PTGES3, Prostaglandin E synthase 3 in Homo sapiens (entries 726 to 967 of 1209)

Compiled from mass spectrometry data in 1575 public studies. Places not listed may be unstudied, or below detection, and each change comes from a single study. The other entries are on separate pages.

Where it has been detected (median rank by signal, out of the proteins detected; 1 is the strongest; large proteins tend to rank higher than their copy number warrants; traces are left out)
- astrocytes (Homo sapiens with Severe acute respiratory syndrome coronavirus 2)	no. 1300 of 5600 (1 study)
- nasal secretions	no. 640 of 1400 (1 study)
- visceral adipose tissue	no. 780 of 2000 (2 studies, 510 to 1000)
- right atrium	no. 1300 of 5200 (2 studies, 920 to 1600)
- thyroid gland	no. 1100 of 4100 (2 studies, 1100 to 1200)
- 3D bone model	no. 1000 of 3300 (1 study)
- brain	no. 1200 of 4700 (5 studies, 360 to 2700)
- breast tumor	no. 1200 of 4600 (5 studies, 530 to 2700)
- cultured breast cell line	no. 1500 of 6900 (1 study)
- oocytes	no. 790 of 1900 (1 study)
- cerebellum	no. 1100 of 3700 (5 studies, 270 to 1500)
- NB1 cells	no. 1600 of 8300 (2 studies, 330 to 3000)
- OMM2.3 cells	no. 1000 of 3300 (1 study)
- NCI-H838 cells	no. 1000 of 3100 (1 study)
- bile	no. 820 of 2000 (2 studies, 600 to 1000)
- pancreatic tumor stroma	no. 800 of 1900 (1 study)
- iPSC-derived cortical neurons	no. 1400 of 5500 (2 studies, 160 to 2500)
- HFFF-TERT fibroblasts (Homo sapiens with Vaccinia virus)	no. 1500 of 6900 (2 studies, 920 to 2100)
- TT cells	no. 1700 of 8100 (1 study)
- fibroblasts	no. 1400 of 5700 (6 studies, 550 to 2700)
- iPSC-derived astrocytes	no. 1500 of 6800 (4 studies, 480 to 2800)
- cardiac fibroblasts	no. 1000 of 3200 (2 studies, 890 to 1200)
- cartilage chondrocytes	no. 1000 of 3100 (1 study)
- adrenal medulla	no. 910 of 2400 (1 study)
- thrombus	no. 890 of 2300 (1 study)
- HFFF2 cells (Homo sapiens with Human betaherpesvirus 5)	no. 1500 of 6800 (1 study)
- embryoid bodies	no. 1600 of 7200 (1 study)
- NUGC-4 cells	no. 890 of 2300 (1 study)
- olfactory neuroepithelial cells	no. 1000 of 2900 (1 study)
- breast cell lines	no. 900 of 2300 (1 study)
- sonicate fluid	no. 990 of 2700 (1 study)
- HFFF-TERT fibroblasts	no. 1600 of 6900 (2 studies, 910 to 2200)
- hematopoietic stem cells	no. 1100 of 3500 (1 study)
- intracellular in epithelial cells (Pseudomonas aeruginosa with Homo sapiens)	no. 1200 of 4200 (1 study)
- HepAD38 cells	no. 1300 of 4400 (1 study)
- bone marrow mesenchymal stromal cells	no. 1300 of 4800 (2 studies, 1200 to 1500)
- mural thrombus	no. 790 of 1700 (1 study)
- ERα-CALUX cells	no. 1300 of 4700 (1 study)
- hepatocytes	no. 1100 of 3500 (7 studies, 320 to 1500)
- lymphoblastoid cells	no. 1100 of 3600 (2 studies, 570 to 1700)
- leukocytes	no. 570 of 880 (1 study)
- hepatic stellate cells	no. 1500 of 6400 (1 study)
- HFF-1 cells (Homo sapiens with Human betaherpesvirus 5)	no. 1400 of 5100 (1 study)
- conventional CD4+ T cells	no. 1100 of 3000 (1 study)
- distal colon	no. 770 of 1600 (1 study)
- skeletal muscle	no. 960 of 2400 (12 studies, middle half 700 to 1200)
- proximal colon	no. 760 of 1600 (1 study)
- kidney tubulointerstitium	no. 1600 of 6800 (1 study)
- fibroblastic foci	no. 1000 of 2700 (1 study)
- epiretinal membrane	no. 660 of 1200 (1 study)
- hepatocyte spheroids	no. 1100 of 3200 (3 studies, 390 to 1300)
- astrocytes (Homo sapiens with Human immunodeficiency virus 1 with Severe acute respiratory syndrome coronavirus 2)	no. 1500 of 5600 (1 study)
- stem cell-derived islets	no. 1400 of 4700 (1 study)
- SNU-423 cells	no. 1600 of 6600 (1 study)
- MRC-5 cells (Homo sapiens with Simian adenovirus Y25 with Severe acute respiratory syndrome coronavirus 2)	no. 1600 of 5900 (1 study)
- LM2 cells	no. 1700 of 7400 (1 study)
- Hep3B2.1-7 cells	no. 1600 of 6600 (1 study)
- neutrophils	no. 1100 of 2900 (5 studies, 360 to 1800)
- uterine fluid	no. 1000 of 2400 (1 study)
- endometrial organoids	no. 660 of 1100 (1 study)
- bone marrow mesenchymal stem cells	no. 1500 of 5500 (2 studies, 1300 to 1700)
- dental pulp	no. 600 of 870 (1 study)
- right ventricle myocardium	no. 1000 of 2600 (1 study)
- ABC-1 cells	no. 1200 of 3300 (1 study)
- urothelial cells (Homo sapiens with BK polyomavirus)	no. 1800 of 7500 (1 study)
- ChiPS4 cells	no. 1300 of 3900 (1 study)
- type 1 skeletal muscle fibers	no. 890 of 1900 (1 study)
- blood platelets	no. 1000 of 2600 (4 studies, 420 to 1800)
- internal thoracic artery endothelial cells	no. 1100 of 3000 (1 study)
- seminal vesicle	no. 900 of 1800 (1 study)
- midbrain organoids	no. 1400 of 4400 (2 studies, 1300 to 1500)
- podocytes	no. 1100 of 2700 (2 studies, 590 to 1600)
- urothelial cells	no. 1900 of 7500 (1 study)
- urine	no. 1000 of 2300 (2 studies, 720 to 1400)
- terminal ileum	no. 850 of 1500 (1 study)
- soleus muscle	no. 1300 of 3600 (1 study)
- Patu-T cells	no. 1100 of 2800 (1 study)
- exocrine pancreas	no. 1700 of 5800 (2 studies, 1100 to 2200)
- tumor	no. 1700 of 6200 (1 study)
- stem cell-derived cerebral organoids	no. 1700 of 5600 (1 study)
- RD cells (Homo sapiens with Enterovirus A71)	no. 1100 of 2600 (1 study)
- upper respiratory tract swabs (Homo sapiens with Severe acute respiratory syndrome coronavirus 2)	no. 770 of 1200 (1 study)
- bile duct	no. 1200 of 2800 (2 studies, 340 to 2000)
- pancreatic neuroendocrine neoplasm	no. 1900 of 7000 (1 study)
- imBMEP-A cells	no. 1300 of 3500 (1 study)
- MDA-MB-435 cells	no. 1000 of 2000 (1 study)
- kidney cortex	no. 1600 of 4600 (2 studies, 950 to 2200)
- BJ fibroblasts	no. 1100 of 2500 (1 study)
- endothelial cells	no. 1500 of 4300 (1 study)
- HFFF-TERT fibroblasts (Homo sapiens with Human betaherpesvirus 5)	no. 1900 of 7000 (2 studies, 1900 to 2000)
- glomerulus	no. 990 of 1800 (4 studies, 620 to 1900)
- UPMM2 cells	no. 1300 of 3000 (1 study)
- MEL202 R625G-DEG cells	no. 2100 of 7900 (1 study)
- tubulointerstitium	no. 840 of 1300 (1 study)
- renal proximal tubular epithelial cells	no. 2100 of 7500 (1 study)
- adipocytes	no. 1500 of 3700 (2 studies, 1100 to 1800)
- renal proximal tubular epithelial cells (Homo sapiens with BK polyomavirus)	no. 2100 of 7500 (1 study)
- hepatic progenitor cells	no. 1400 of 3400 (1 study)
- heart	no. 1400 of 3500 (4 studies, 720 to 2500)
- craniopharyngioma	no. 1800 of 5300 (1 study)
- amygdala	no. 1000 of 1700 (1 study)
- HFFF2 cells	no. 2000 of 6700 (1 study)
- SU.86.86 cells	no. 2200 of 7900 (1 study)
- liver microtissues	no. 920 of 1300 (1 study)
- decidua	no. 1100 of 1900 (1 study)
- WI-38 cells	no. 1300 of 2500 (1 study)
- carotid artery	no. 1200 of 2200 (1 study)
- THP-1 macrophages (Homo sapiens with Vaccinia virus)	no. 2200 of 7200 (1 study)
- OE19 cells	no. 1500 of 3200 (1 study)
- dental plaque (microbial community with Homo sapiens)	no. 1300 of 2500 (1 study)
- lymph node perfusate	no. 1000 of 1500 (1 study)
- stratum corneum	no. 1600 of 3500 (1 study)
- infected red blood cells (Plasmodium falciparum with Homo sapiens)	no. 1200 of 1900 (1 study)
- aortic valve	no. 1700 of 3800 (1 study)
- Hs 578T cells	no. 2100 of 5600 (2 studies, 1600 to 2500)
- myospheres	no. 1400 of 2500 (1 study)
- N/TERT-1 keratinocytes	no. 2300 of 6900 (1 study)
- dermis	no. 1400 of 2500 (2 studies, 920 to 1900)
- iPSC-derived cardioids	no. 1900 of 4600 (1 study)
- nasal mucosa	no. 1800 of 4000 (1 study)
- TIG-3 cells	no. 2400 of 6700 (1 study)
- pleura	no. 2200 of 5500 (1 study)
- D283 Med cells	no. 2900 of 9600 (1 study)
- valve interstitial cells	no. 2600 of 7600 (1 study)
- KYSE-270 cells	no. 2700 of 8300 (1 study)
- PNT1A cells	no. 2200 of 5300 (1 study)
- temporal cortex	no. 2100 of 4800 (2 studies, 1800 to 2400)
- fibroblasts (Homo sapiens with Murine respirovirus)	no. 2600 of 7300 (1 study)
- proximal tubular epithelial cells	no. 2500 of 6400 (1 study)
- hepatocyte-like cells	no. 1800 of 3300 (1 study)
- K029A cells	no. 2600 of 6600 (1 study)
- muscle-tendon tissue	no. 2000 of 3000 (1 study)
- RC-K8 cells	no. 3500 of 7800 (1 study)
- bone marrow stromal stem cells	no. 2400 of 3700 (1 study)
- fibroblasts (Homo sapiens with Human betaherpesvirus 5)	no. 3500 of 6900 (1 study)
- HFF cells infected with parasites (Toxoplasma gondii with Homo sapiens)	no. 2700 of 4000 (1 study)

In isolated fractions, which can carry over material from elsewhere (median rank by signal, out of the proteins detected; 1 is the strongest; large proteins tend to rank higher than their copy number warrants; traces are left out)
- naive pluripotent stem cells, chromatin	no. 78 of 5600 (1 study)
- HEK293 cells, cytosol	no. 67 of 3500 (1 study)
- 16HBE14o- cells, microvesicles	no. 79 of 3800 (1 study)
- MDS-L cells, nucleus	no. 63 of 2400 (1 study)
- frontal cortex, sarkosyl-insoluble fraction	no. 62 of 2100 (1 study)
- HD-MB03 cells, nucleus	no. 67 of 2200 (1 study)
- HEK293 cells, soluble fraction	no. 97 of 4300 (1 study)
- HEK293F cells, cytosol	no. 84 of 2900 (1 study)
- T-47D cells, extracellular vesicles	no. 46 of 690 (1 study)
- NGP cells, plasma membrane	no. 170 of 5500 (1 study)
- K562 cells, lysosomal insoluble fraction	no. 140 of 3600 (1 study)
- HEK293F cells, cytoplasm	no. 180 of 5700 (1 study)
- MDA-MB-231 cells, cytosol	no. 170 of 4200 (1 study)
- HEK293T cells, virus-like particles	no. 34 of 150 (1 study)
- 16HBE14o- cells, microvesicles (Homo sapiens with Mycobacteroides abscessus)	no. 200 of 4500 (1 study)
- H3255 cells, culture medium	no. 98 of 840 (1 study)
- IMR-90 cells, insoluble fraction	no. 300 of 7300 (1 study)
- brain, sarkosyl-insoluble fraction	no. 180 of 2500 (1 study)
- HCC4006 cells, culture medium	no. 110 of 850 (1 study)
- C-33 A cells, cytoplasm	no. 180 of 2300 (1 study)
- HCC4011 cells, culture medium	no. 110 of 850 (1 study)
- H1975 cells, culture medium	no. 95 of 640 (1 study)
- BEAS-2B cells, cytoplasm	no. 230 of 3800 (1 study)
- HepG2 cells, culture medium	no. 130 of 1100 (1 study)
- engineered vascular tissue, ECM-enriched extract (guanidine)	no. 350 of 7800 (1 study)
- MEG-01 cells, secretome	no. 190 of 2300 (1 study)
- SiHa cells, cytoplasm	no. 190 of 2200 (1 study)
- Expi293F cells, extracellular vesicles	no. 220 of 2900 (1 study)
- LAPC-4 cells, extracellular vesicles	no. 310 of 5600 (1 study)
- IMR-5 cells, plasma membrane	no. 280 of 4500 (1 study)
- OE21 cells, culture medium	no. 150 of 1200 (1 study)
- cerebral cortex, insoluble fraction	no. 150 of 1200 (1 study)
- U937 cells, culture medium	no. 210 of 2100 (1 study)
- LoVo cells, culture medium	no. 210 of 2100 (1 study)
- LS1034 cells, culture medium	no. 360 of 5700 (1 study)
- HEK293 cells, extracellular vesicles	no. 140 of 770 (1 study)
- pancreatic cancer cell lines, cell surface	no. 300 of 3600 (1 study)
- SK-N-BE(2)-C cells, plasma membrane	no. 350 of 4900 (1 study)
- H1299 cells, extracellular vesicles	no. 130 of 640 (1 study)
- Kelly cells, plasma membrane	no. 290 of 3400 (1 study)
- breast cancer cell lines, culture medium	no. 190 of 1500 (1 study)
- engineered vascular tissue, soluble extract	no. 460 of 8100 (1 study)
- HUVEC, extracellular vesicles (Homo sapiens with Zika virus)	no. 130 of 660 (1 study)
- MHCC97L cells, extracellular vesicles	no. 210 of 1500 (1 study)
- NLF cells, plasma membrane	no. 360 of 4300 (1 study)
- SW480 cells, culture medium	no. 340 of 3700 (2 studies, 330 to 340)
- T128 cells, cell surface	no. 290 of 2800 (1 study)
- HCT116 cells, culture medium	no. 280 of 2400 (2 studies, 210 to 340)
- SH-SY5Y cells, plasma membrane	no. 390 of 4600 (1 study)
- BEAS-2B cells, nucleus	no. 350 of 3600 (1 study)
- fibroblasts, mitochondria-enriched membranes	no. 320 of 3100 (1 study)
- amniotic epithelial cells, culture medium	no. 170 of 890 (1 study)
- HCT116 cells, extracellular vesicles	no. 210 of 1200 (2 studies, 160 to 250)
- neuroblastoma tumoroids, culture medium	no. 210 of 1200 (1 study)
- U2OS cells, mitochondria-enriched membranes	no. 370 of 3900 (1 study)
- pancreatic ductal adenocarcinoma cells, secretome	no. 350 of 3100 (1 study)
- THP-1 macrophages, culture medium	no. 220 of 1200 (2 studies, 140 to 300)
- MOLM-14 cells, extracellular vesicles	no. 340 of 2800 (1 study)
- virions (Zaire ebolavirus with Homo sapiens)	no. 370 of 3300 (1 study)
- kidney organoids, cellular fraction	no. 420 of 4100 (1 study)
- kidney organoids, extracellular matrix	no. 380 of 3500 (1 study)
- BJAB cells, cell surface	no. 200 of 940 (1 study)
- subventricular zone, extracellular matrix	no. 180 of 700 (1 study)
- MIA PaCa-2 cells, culture medium	no. 340 of 2600 (2 studies, 230 to 450)
- Huh7 cells, cytoplasm	no. 510 of 5700 (1 study)
- HCT116 cells, cytoplasm	no. 370 of 3000 (2 studies, 140 to 590)
- HCT116 cells, membranes	no. 420 of 3800 (1 study)
- retina, extracellular vesicles	no. 240 of 1300 (1 study)
- amniotic mesenchymal stem cells, culture medium	no. 210 of 970 (1 study)
- MHCC97L cells, culture medium	no. 230 of 1100 (1 study)
- HEK293 cells, nucleoplasm	no. 420 of 3700 (2 studies, 220 to 620)
- cerebral cortex, microvessels	no. 540 of 6100 (1 study)
- NBL-S cells, plasma membrane	no. 490 of 4800 (1 study)
- MHCCLM3 cells, extracellular vesicles	no. 270 of 1500 (1 study)
- PC-3 cells, extracellular vesicles	no. 420 of 3600 (1 study)
- brain white matter, myelin	no. 480 of 4600 (1 study)
- AC16 cells, extracellular vesicles	no. 320 of 2000 (1 study)
- HIPEC cells, extracellular vesicles (Homo sapiens with Human betaherpesvirus 5)	no. 350 of 2300 (1 study)
- apoptotic bodies, extracellular vesicles	no. 340 of 2200 (1 study)
- N/TERT keratinocytes, cell surface	no. 390 of 2800 (1 study)
- AGS cells, extracellular vesicles	no. 280 of 1400 (1 study)
- blood plasma, depleted of abundant proteins	no. 350 of 2200 (3 studies, 240 to 580)
- Jurkat cells, extracellular vesicles	no. 480 of 4100 (2 studies, 420 to 540)
- HL-60 cells, nucleus	no. 320 of 1900 (1 study)
- NB-EBC1 cells, plasma membrane	no. 530 of 5000 (1 study)
- iPSC-derived motor neurons, synaptosomes	no. 430 of 3300 (1 study)
- HIPEC cells, extracellular vesicles	no. 360 of 2200 (1 study)
- MDA-MB-231 cells, extracellular vesicles	no. 340 of 2000 (3 studies, 180 to 380)
- bronchoalveolar lavage fluid, depleted of abundant proteins	no. 310 of 1700 (1 study)
- HEK293 cells, exported nanoparticle-condensate complexes	no. 380 of 2500 (1 study)
- AGS cells, extracellular vesicles (Homo sapiens with Helicobacter pylori)	no. 310 of 1600 (1 study)
- umbilical vein endothelial cells, mitochondria (Homo sapiens with Acinetobacter baumannii)	no. 400 of 2600 (1 study)
- lung, soluble fraction	no. 380 of 2300 (1 study)
- fibroblasts, culture medium	no. 290 of 1300 (1 study)
- HS-5 cells, culture medium	no. 350 of 1900 (1 study)
- K562 cells, lysosomes	no. 490 of 3700 (1 study)
- KU812 cells, RNA-binding proteome	no. 300 of 1400 (1 study)
- vascular smooth muscle cells, extracellular vesicles	no. 510 of 3900 (1 study)
- Man-13 embryonic stem cells, culture medium	no. 400 of 2300 (1 study)
- aorta, anion exchange early peak	no. 280 of 1200 (1 study)
- neuroblastoma xenograft, plasma membrane	no. 540 of 4300 (1 study)
- seminal plasma, extracellular vesicles	no. 390 of 2200 (1 study)
- SK-OV-3 cells, extracellular vesicles	no. 280 of 1200 (1 study)
- K562 cells, extracellular vesicles	no. 290 of 1200 (1 study)
- K562 cells, NP-40-soluble fraction	no. 620 of 5400 (1 study)
- HEK293 cells, mitochondria	no. 600 of 5200 (4 studies, 540 to 2100)